Title: Cep41 (Centrosomal protein of 41 kDa), Rattus norvegicus [Q4KM37]

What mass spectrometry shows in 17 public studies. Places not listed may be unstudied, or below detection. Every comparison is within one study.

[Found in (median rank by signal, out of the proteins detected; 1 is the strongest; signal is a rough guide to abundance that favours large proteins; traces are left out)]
- INS-1E cells — rank 1000 of 10000 (1 study)
- spinal cord — rank 1700 of 6600 (3 studies, 1400 to 4100)
- spermatids — rank 1400 of 4200 (1 study)
- spermatocytes — rank 2100 of 4300 (1 study)
- testis — rank 1900 of 2900 (3 studies, 1400 to 2700)
- brain — rank 2000 of 3100 (2 studies, 1900 to 2200)
- lateral septum — rank 2300 of 3800 (1 study)
- neurointermediate lobe of pituitary — rank 3900 of 7400 (2 studies, 3700 to 4100)
- nucleus accumbens — rank 3900 of 5900 (2 studies, 3100 to 4800)
- primitive heart tube — rank 4500 of 7100 (1 study)
- cultured neuronal cells — rank 4300 of 6300 (1 study)
- frontal cortex — rank 4700 of 6700 (1 study)
- heart primordium — rank 4900 of 7200 (1 study)

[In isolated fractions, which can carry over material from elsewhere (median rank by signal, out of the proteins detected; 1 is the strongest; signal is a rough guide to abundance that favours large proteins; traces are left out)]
- INS-1E cells, cytoplasm — rank 620 of 6800 (1 study)
- INS-1E cells, nucleus — rank 1400 of 9300 (1 study)

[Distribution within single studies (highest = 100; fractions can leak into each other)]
- fractions of INS-1E cells: cytoplasm 100, whole 44, nucleus 43, membranes 9

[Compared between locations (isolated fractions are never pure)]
- cytoplasm vs total lysate [Rattus norvegicus INS-1E cells]: 1.8× higher (n=3)
- membrane fraction vs total lysate [Rattus norvegicus INS-1E cells]: 5.8× lower (n=3)
- testis vs liver, both fresh frozen [Rattus norvegicus]: quantified only in testis frozen (n=4)
- testis vs kidney [Rattus norvegicus]: 3.7× higher (n=4)